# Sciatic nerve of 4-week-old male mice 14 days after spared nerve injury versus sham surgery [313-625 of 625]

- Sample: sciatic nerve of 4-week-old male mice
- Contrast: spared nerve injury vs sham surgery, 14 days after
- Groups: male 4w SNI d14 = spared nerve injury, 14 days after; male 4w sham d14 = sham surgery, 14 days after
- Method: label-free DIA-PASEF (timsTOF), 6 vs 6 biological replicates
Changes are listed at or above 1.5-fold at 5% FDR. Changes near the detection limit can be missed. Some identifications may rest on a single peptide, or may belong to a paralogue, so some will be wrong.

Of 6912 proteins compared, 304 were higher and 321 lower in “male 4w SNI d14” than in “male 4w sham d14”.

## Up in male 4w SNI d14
Pias1/Pias2: 1.7×; Angptl2: 1.7×; Arl6ip6: 1.7×; Ube2i: 1.7×; Ints6: 1.7×; Fabp7: 1.7×; Mthfs: 1.7×; Rfc3: 1.7×; Galnt7: 1.6×; Smarcc1/Smarcc2: 1.6×; Ugt1a6/Ugt1a7/Ugt1a9: 1.6×; Hexa: 1.6×; Srpk1: 1.6×; Ppp1r1b: 1.6×; Sf3a3: 1.6×; Top2a/Top2b: 1.6×; Arglu1: 1.6×; Ddx5: 1.6×; Bysl: 1.6×; Cdk2: 1.6×; Sorcs2: 1.6×; Rfc1: 1.6×; Gtf2a1: 1.6×; Chd1/Chd2/Chd7/…: 1.6×.
Rrp7a: 1.6×; Khsrp: 1.6×; Snrpa: 1.6×; Mdk: 1.6×; Cpsf4: 1.6×; Plcg2: 1.6×; Trp53i11: 1.6×; Hnrnpa1: 1.6×; Mta2: 1.6×; Syngr3: 1.6×; Chd4: 1.6×; GaskbB: 1.6×; Ssrp1: 1.6×; Rbm12: 1.6×; S100a4: 1.6×; Bax: 1.6×; Mad2l1: 1.6×; Lpcat2: 1.6×; Rnh1: 1.6×; Selenoh: 1.6×; Srsf4/Srsf5/Srsf6: 1.6×; Hmgb3: 1.6×; Trex1: 1.6×; Hmga2: 1.6×.
Rpa2: 1.6×; Slc29a3: 1.6×; Cpsf6: 1.6×; Acin1: 1.6×; Smarca5: 1.6×; Pla2g15: 1.6×; Rab29/Rab32/Rab38: 1.6×; Gusb: 1.6×; Rtf1: 1.6×; Itgam: 1.6×; Custos: 1.6×; Aebp1: 1.6×; Mybbp1a: 1.6×; Inpp5d: 1.6×; Psme3: 1.6×; Cdk4: 1.6×; Mnat1: 1.6×; Upp1: 1.6×; Abi3: 1.6×; Supt16h: 1.6×; Ncf2: 1.6×; Kct2: 1.6×; Sf3a1: 1.6×; Hmgn2: 1.6×.
Smarcb1: 1.6×; Ahr: 1.6×; Srsf6: 1.6×; Asns: 1.6×; Parn: 1.6×; Plod2: 1.6×; Nifk: 1.6×; Rftn1: 1.6×; Rrs1: 1.6×; Ppp1r14b: 1.6×; Ddx17/Ddx5: 1.5×; Pyhin1: 1.5×; Ddx21: 1.5×; Pelp1: 1.5×; Sumo1: 1.5×; Sf3a2: 1.5×; Caprin1: 1.5×; Cd48: 1.5×; Cbx1/Cbx3: 1.5×; Nop2: 1.5×; Cdk13: 1.5×; Tagln2: 1.5×; Ncf4: 1.5×; Brd3: 1.5×.
Mbd3: 1.5×; Ggcx: 1.5×; Ncoa5: 1.5×; Zeb1: 1.5×; Aldh1a3: 1.5×; Bub3: 1.5×; Hs2st1: 1.5×; Mrto4: 1.5×; Smarca1/Smarca5: 1.5×; Polr2e: 1.5×; Hnrnpab: 1.5×; Crabp2: 1.5×; Rnps1: 1.5×; Mef2a/Mef2c/Mef2d: 1.5×; Crtap: 1.5×; Dhx9: 1.5×; Rin3: 1.5×; Dnajc9: 1.5×; Lsp1: 1.5×; Cd180: 1.5×; Arid1a/Arid1b: 1.5×; Ewsr1: 1.5×; Ssr2: 1.5×; Eif4a3: 1.5×.
Wdr46: 1.5×; Gpc1: 1.5×; Nle1: 1.5×; Znf326: 1.5×; P2rx4: 1.5×; Bclaf1: 1.5×; Zc3h11a: 1.5×; Taf12: 1.5×; Atrx: 1.5×; Fabp5: 1.5×; Nxf1: 1.5×; Ppp4r3b: 1.5×; Cnbp: 1.5×; Ylpm1: 1.5×; Ddx39a/Ddx39b: 1.5×; Ybx3: 1.5×; Myo1g: 1.5×; Nucb1: 1.5×; Creb1: 1.5×; Tle1/Tle3/Tle4: 1.5×; Pld3: 1.5×; Rbm28: 1.5×; Cwc22: 1.5×; Srsf5: 1.5×.
Erh: 1.5×; Rnf25: 1.5×.

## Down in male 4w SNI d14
Gca: 1.7×; Ogn: 1.7×; Plekhb1: 1.7×; Cdc42ep2: 1.7×; Drp2: 1.7×; Jam3: 1.7×; Mpzl1: 1.7×; Sbf2: 1.7×; Arfgef3: 1.7×; Map1b: 1.7×; Art3: 1.7×; Trak1: 1.7×; Gprasp2: 1.7×; Vma21: 1.7×; Pc: 1.7×; Clgn: 1.7×; Itpka: 1.7×; Mgll: 1.7×; Nefh: 1.7×; Cers4: 1.7×; Haghl: 1.7×; Sft2d2: 1.7×; Kctd7: 1.7×; Mlip: 1.7×; Cd59a: 1.7×; Mag: 1.7×.
S100b: 1.7×; Klc2: 1.7×; Abcb9: 1.7×; Efnb3: 1.7×; Col1a2: 1.7×; Myo1a/Myo1b: 1.7×; Nqo1: 1.7×; Pdlim2: 1.7×; Hepacam: 1.7×; Tmem50b: 1.7×; Hint3: 1.6×; Cryab: 1.6×; Them5: 1.6×; Stbd1: 1.6×; Pmp2: 1.6×; Tlcd3b: 1.6×; Ptpdc1: 1.6×; Pip4k2a: 1.6×; Serhl: 1.6×; Pde1b: 1.6×; Prph: 1.6×; Kif3c: 1.6×; Mme: 1.6×; Cd151: 1.6×; Nefl: 1.6×; Gpm6b: 1.6×.
Ntng1: 1.6×; Myo1d: 1.6×; Cadps: 1.6×; H2-DMb1: 1.6×; Tecr: 1.6×; Fry: 1.6×; Rps6ka2: 1.6×; Arl10: 1.6×; Cd55: 1.6×; Fmod: 1.6×; Dgkh: 1.6×; Pex5l: 1.6×; Rab9b: 1.6×; Cadm2: 1.6×; Cdh1: 1.6×; Kif5c: 1.6×; Chat: 1.6×; Ass1: 1.6×; Cmtm6: 1.6×; Caskin1: 1.6×; Rala/Ralb: 1.6×; Atp2b2: 1.6×; Dhh: 1.6×; Mblac2: 1.6×; Plcb1: 1.6×; Cds1: 1.6×.
Sord: 1.6×; Fgf13: 1.6×; Nefm: 1.6×; Aldh1a7: 1.6×; Coro6: 1.6×; Srr: 1.6×; Lsamp: 1.6×; Mvd: 1.6×; Cntf: 1.6×; Camkk1: 1.6×; Pcyox1l: 1.6×; Cmbl: 1.6×; Ablim2: 1.6×; Hspb8: 1.6×; Sccpdh: 1.6×; Col6a5: 1.6×; Ddn: 1.6×; Acss2: 1.6×; Snap25: 1.6×; Serpinb1b: 1.6×; Edil3: 1.6×; PEDS1: 1.6×; Ncdn: 1.6×; Ndrg1: 1.6×; Slc22a3: 1.6×; Rgcc: 1.6×.
Ephx1: 1.6×; Slc5a3: 1.6×; Egfl7: 1.6×; Lamc3: 1.6×; Sike1: 1.6×; Mbp: 1.5×; Gstm7: 1.5×; Sgcd: 1.5×; Sncb/Sncg: 1.5×; P33monox: 1.5×; Sacs: 1.5×; Rtn3: 1.5×; Bbs1: 1.5×; Ehd2: 1.5×; Prx: 1.5×; Cers2: 1.5×; Limch1: 1.5×; Ehd3/Ehd4: 1.5×; Endod1: 1.5×; Dnm3: 1.5×; Iqsec1: 1.5×; Rdh11: 1.5×; Iqcb1: 1.5×; Rab27a: 1.5×; Rap1gap2: 1.5×; Scn4b: 1.5×.
Plekhg2: 1.5×; Ubash3b: 1.5×; Cryzl2: 1.5×; Spon2: 1.5×; Atp1b1: 1.5×; Aldh1a1/Aldh1a7: 1.5×; Dnaja4: 1.5×; Als2: 1.5×; Maea: 1.5×; Ubap1: 1.5×; Pea15: 1.5×; Atp1a1/Atp1a2/Atp1a3/…: 1.5×; Carns1: 1.5×; Plxnb1: 1.5×; Cnp: 1.5×; Gna11/Gna14/Gnaq: 1.5×; Atp6v1g2: 1.5×; Spint1: 1.5×; Rtn4rl2: 1.5×; Vamp5: 1.5×; Cav2: 1.5×; Myo1b: 1.5×; Dusp14: 1.5×; Bcar3: 1.5×; Epb41l3: 1.5×; Rogdi: 1.5×.
H2-DMa: 1.5×; Aldh1l1: 1.5×; Sod3: 1.5×; Magi2: 1.5×; Sh3tc2: 1.5×; Pacsin3: 1.5×; Fez1: 1.5×; Kcna1: 1.5×; Gsta4: 1.5×; Arhgef37: 1.5×; Tubb4a/Tubb4b: 1.5×.